# Drosophila melanogaster kumpel (Kin of rumpel, isoform D)

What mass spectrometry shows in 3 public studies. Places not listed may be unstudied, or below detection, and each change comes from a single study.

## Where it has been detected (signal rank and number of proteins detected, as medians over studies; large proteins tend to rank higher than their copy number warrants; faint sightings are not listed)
- prepupa  no. 2600 of 6900 (1 study)
- larva  no. 2600 of 5100 (2 studies, 1600 to 3600)

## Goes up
- fat body of third instar Drosophila melanogaster larvae | POLγ exonuclease-deficient mtDNA mutator vs tamas wild-type control | 1.8-fold (n=4)
- whole third instar Drosophila melanogaster larvae | POLγ exonuclease-deficient mtDNA mutator vs tamas wild-type control | 1.8-fold (n=4)
- Drosophila melanogaster prepupae | Lsp2 knockdown vs control | 1.5-fold (n=6)

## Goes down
- dissected guts of adult female Drosophila melanogaster | P. entomophila infection (16 h) vs uninfected | 1.5-fold (n=5)